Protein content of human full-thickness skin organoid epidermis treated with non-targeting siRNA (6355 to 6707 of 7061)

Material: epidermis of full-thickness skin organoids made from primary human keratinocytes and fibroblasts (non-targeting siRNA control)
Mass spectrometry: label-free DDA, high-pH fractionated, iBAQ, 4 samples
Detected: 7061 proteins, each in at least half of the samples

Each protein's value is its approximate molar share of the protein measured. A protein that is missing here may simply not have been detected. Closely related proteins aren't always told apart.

Gene,Amount (ppm),Seen in
LRRC8C,0.17,4/4
DQX1,0.17,4/4
SNX8,0.17,3/4
USP3,0.17,2/4
DCUN1D5,0.17,3/4
LYST,0.17,4/4
SETMAR,0.17,2/4
THNSL1,0.17,3/4
CEP97,0.17,3/4
FSAF1,0.17,2/4
BCL9L,0.17,3/4
SHKBP1,0.17,4/4
CHIC2,0.17,2/4
HPS5,0.17,4/4
AP5S1,0.17,3/4
SRPX,0.17,2/4
NIPAL2,0.17,2/4
BRMS1L,0.17,2/4
MCUR1,0.17,2/4
MTHFSD,0.17,2/4
ATP2C2,0.17,3/4
LAMA5,0.17,4/4
OTUD4,0.17,4/4
LETMD1,0.17,2/4
RAVER2,0.17,4/4
KREMEN1,0.17,2/4
ZNF845/ZNF320,0.17,3/4
PELI1,0.17,2/4
ICA1,0.17,3/4
PXDN,0.17,4/4
DTNB/DTNA,0.17,2/4
PTPN14,0.17,4/4
LZTS2,0.17,4/4
ZBTB21,0.17,3/4
GALM,0.16,2/4
MADD,0.16,4/4
DDHD2,0.16,3/4
PALS2,0.16,4/4
TDRKH,0.16,3/4
CUL9,0.16,4/4
GRHL3,0.16,3/4
ARSB,0.16,3/4
PSG4,0.16,3/4
ARHGAP21,0.16,4/4
SETD1A,0.16,4/4
Tead1,0.16,2/4
AGPAT4,0.16,4/4
PIPSL,0.16,4/4
ZNF561,0.16,2/4
CCDC9B,0.16,2/4
SMARCAL1,0.16,4/4
ATP10B,0.16,2/4
BAZ2A,0.16,3/4
ANPEP,0.16,3/4
SLC15A4,0.16,2/4
XAF1,0.16,3/4
KAT8,0.16,3/4
SLC5A3,0.16,2/4
SAV1,0.16,3/4
VPS54,0.16,4/4
FILIP1L,0.16,3/4
PDE7A,0.16,3/4
SNX24,0.16,3/4
GOLM2,0.16,3/4
UGT1A7/UGT1A8/UGT1A9/…,0.16,4/4
NSMAF,0.16,4/4
RMDN2,0.16,3/4
KRT34,0.16,2/4
CPE,0.16,2/4
LIAS,0.16,3/4
CLEC2A,0.16,2/4
POLG,0.16,4/4
GPAT3,0.16,2/4
DTWD2,0.16,2/4
ERCC4,0.16,4/4
FAM110A,0.16,2/4
ZC3H12A,0.16,4/4
HERPUD2,0.16,2/4
C4BPA,0.16,4/4
SENP1,0.16,3/4
KDM1B,0.16,3/4
INTS8,0.16,4/4
RASA2,0.16,4/4
WIZ,0.16,4/4
TMA16,0.16,2/4
ABI2,0.16,4/4
C1QC,0.15,2/4
SPARC,0.15,2/4
ANKRD27,0.15,4/4
PCTP,0.15,2/4
NEDD1,0.15,3/4
SYTL4,0.15,3/4
IFT80,0.15,3/4
BLTP2,0.15,4/4
BNC1,0.15,2/4
NHEJ1,0.15,2/4
FGD6,0.15,3/4
LAMB2,0.15,4/4
CLSTN1,0.15,4/4
SMARCAD1,0.15,3/4
ANKRD46,0.15,2/4
SNIP1,0.15,2/4
CHL1,0.15,3/4
B3GNT2,0.15,3/4
ERF,0.15,2/4
ATAD2B,0.15,4/4
SCAF8,0.15,2/4
DIDO1,0.15,4/4
CHD8,0.15,3/4
TBC1D20,0.15,4/4
EPB41L3,0.15,3/4
RBBP8NL,0.15,3/4
MARCHF7,0.15,4/4
RB1CC1,0.15,4/4
CYP7B1,0.15,2/4
SPIRE1,0.15,4/4
FMO4,0.15,3/4
ROGDI,0.15,3/4
PCDHGC3,0.15,3/4
ASB8,0.15,3/4
ANKH,0.15,3/4
RBM45,0.15,3/4
FNBP1,0.15,2/4
PITPNM3,0.15,4/4
TMEM70,0.15,2/4
POLR3B,0.15,3/4
KDM4B,0.14,3/4
MFSD1,0.14,2/4
MTUS1,0.14,3/4
MAU2,0.14,3/4
DOP1A,0.14,4/4
ANKRD50,0.14,4/4
ECHDC2,0.14,2/4
GPS2,0.14,2/4
IL1R2,0.14,2/4
MYO10,0.14,4/4
FHL1,0.14,2/4
TMPRSS11F,0.14,2/4
RILP,0.14,2/4
FGD2,0.14,3/4
USP28,0.14,4/4
FAIM,0.14,2/4
CEP170,0.14,3/4
PFKFB4,0.14,3/4
P3H4,0.14,4/4
PPIL2,0.14,2/4
ARVCF,0.14,3/4
GCFC2,0.14,3/4
NKAP,0.14,2/4
RPAP2,0.14,2/4
GPR155,0.14,2/4
RSAD2,0.14,2/4
HDAC7,0.13,3/4
ARSD,0.13,3/4
TRMT5,0.13,4/4
ENTPD3,0.13,2/4
TRIM24,0.13,4/4
RIF1,0.13,4/4
PPP1R37,0.13,2/4
TSPYL5,0.13,2/4
DAPK1,0.13,3/4
KRIT1,0.13,4/4
ADCK5,0.13,3/4
CACNA2D1,0.13,4/4
DCP1B,0.13,3/4
TTC17,0.13,3/4
RSBN1,0.13,3/4
TRIM62,0.13,2/4
INPP5F,0.13,4/4
N4BP3,0.13,3/4
PPP4R3B,0.13,3/4
IL34,0.13,2/4
PIK3CA,0.13,3/4
JMY,0.13,2/4
DXO,0.13,3/4
DDX60L,0.13,3/4
FBXO46,0.13,3/4
ABITRAM,0.13,2/4
TRIM7,0.13,2/4
SLC46A3,0.13,2/4
HAUS6,0.13,2/4
DEPDC5,0.13,3/4
ZNF277,0.13,2/4
POLA2,0.13,3/4
CDR2L,0.13,2/4
FIG4,0.13,3/4
MLPH,0.13,3/4
HAUS5,0.13,2/4
PRKX/PRKY,0.12,2/4
FERMT2,0.12,4/4
CELF2,0.12,3/4
RB1,0.12,4/4
RAPGEF2,0.12,3/4
TLE4/TLE1,0.12,2/4
CASKIN2,0.12,4/4
NCAM1,0.12,2/4
LIPT2,0.12,2/4
UBE2S,0.12,2/4
NCAPG,0.12,4/4
CIMAP1B,0.12,2/4
SLC25A32,0.12,3/4
SCNN1G,0.12,2/4
TTF2,0.12,4/4
UGGT2,0.12,4/4
BOD1L1,0.12,2/4
GMEB1,0.12,2/4
GAREM1,0.12,3/4
HLCS,0.12,3/4
PARL,0.12,2/4
DCAF6,0.12,3/4
ERBB3,0.12,4/4
SMTN,0.12,3/4
PALM2AKAP2,0.12,3/4
ATXN1L,0.12,2/4
TNFRSF1A,0.12,2/4
Timp3,0.12,2/4
UBAC1,0.12,2/4
SMUG1,0.12,2/4
SIK2,0.12,3/4
HAUS3,0.12,3/4
BTN2A1/BTN2A2,0.12,2/4
SPC25,0.12,2/4
STXBP4,0.12,3/4
BTBD9,0.12,4/4
GRK6,0.12,2/4
TNFAIP3,0.12,3/4
ETV6,0.12,2/4
CRTC1,0.12,2/4
NOA1,0.12,3/4
MIB2,0.12,2/4
HEATR6,0.12,3/4
TRMT10A,0.12,3/4
USP32,0.12,3/4
ABCC5,0.12,4/4
SMCR8,0.12,4/4
SLC7A4,0.11,2/4
USP30,0.11,2/4
GTPBP2,0.11,3/4
MFSD8,0.11,2/4
PIK3IP1,0.11,2/4
ZDHHC18,0.11,2/4
CASC3,0.11,3/4
PARP16,0.11,2/4
POLR3E,0.11,3/4
AFF4,0.11,4/4
NUS1,0.11,2/4
ACTBL2,0.11,2/4
FERRY3,0.11,4/4
HSD3B7,0.11,3/4
KDM3A,0.11,4/4
DCUN1D3,0.11,2/4
PGBD5,0.11,4/4
SULT1B1,0.11,2/4
BRD9,0.11,2/4
C9orf78,0.11,2/4
STIM2,0.11,4/4
HDAC11,0.11,2/4
PCF11,0.11,4/4
CRY2,0.11,2/4
ABHD3,0.11,2/4
TRAK1,0.11,2/4
OVOL2,0.11,2/4
PMS2,0.11,4/4
SSH1,0.11,3/4
DHX40,0.11,3/4
NFASC,0.11,3/4
RBPJ,0.11,2/4
Cebpa,0.11,2/4
APLF,0.11,3/4
CDK19/CDK8,0.11,3/4
KIRREL1,0.11,3/4
NSL1,0.11,2/4
ESF1,0.1,2/4
BLOC1S5,0.1,2/4
MARF1,0.1,3/4
SERPINA12,0.1,2/4
CEMIP2,0.1,4/4
ZNF750,0.1,4/4
TAF6L,0.1,3/4
UIMC1,0.1,3/4
B4GALT4,0.1,2/4
ABCG1,0.1,3/4
INO80,0.1,3/4
CDS2,0.1,2/4
CEP85,0.1,3/4
DNTTIP1,0.1,2/4
HPS1,0.1,3/4
AMDHD1,0.1,2/4
IFI44L,0.1,2/4
SLC1A3,0.1,2/4
MSH3,0.1,3/4
PHLDB1,0.1,3/4
TMEM62,0.1,2/4
ARHGAP23,0.1,4/4
WAPL,0.099,3/4
ALKBH5,0.099,2/4
SPATA20,0.098,4/4
IFT70A,0.098,4/4
NAV3,0.098,3/4
HUS1,0.098,2/4
EPB41L4A,0.097,3/4
DNAH1,0.097,4/4
TOP2A,0.097,3/4
ABTB2,0.097,2/4
SOCS6,0.097,2/4
TASOR2,0.097,4/4
TDRD3,0.096,2/4
EPHB2,0.096,2/4
TSPAN15,0.096,2/4
ZNF574,0.096,3/4
AREL1,0.096,4/4
SOS1,0.095,4/4
SECISBP2,0.095,2/4
TEFM,0.095,2/4
ARHGEF40,0.094,4/4
MAPK8IP3,0.094,3/4
TTYH3,0.094,2/4
MISP3,0.094,2/4
IL37,0.093,2/4
IL4R,0.093,3/4
NLRP1,0.093,4/4
GPATCH1,0.093,2/4
RPUSD3,0.093,2/4
SYNJ1,0.092,3/4
RFFL,0.092,2/4
NEK4,0.092,2/4
TMEM106B,0.092,2/4
TAF4,0.092,3/4
POLR3C,0.092,2/4
TMEM184A,0.092,2/4
ADARB1,0.091,2/4
PRDM10,0.091,3/4
ZHX1,0.091,3/4
DCAF10,0.091,2/4
HERC2,0.091,4/4
FAM89B,0.09,2/4
TMEM86A,0.09,2/4
EMB,0.09,3/4
USP34,0.09,3/4
ITFG2,0.09,2/4
GARRE1,0.09,4/4
RFX5,0.09,3/4
EDRF1,0.09,3/4
MAP3K5,0.089,2/4
ASB3,0.089,2/4
TRIT1,0.088,2/4
MICALL2,0.088,3/4
NFATC2,0.087,3/4
IDNK,0.087,2/4
FGFR3,0.087,2/4
RDH16,0.087,2/4
SDSL,0.087,2/4
ANGPTL4,0.086,2/4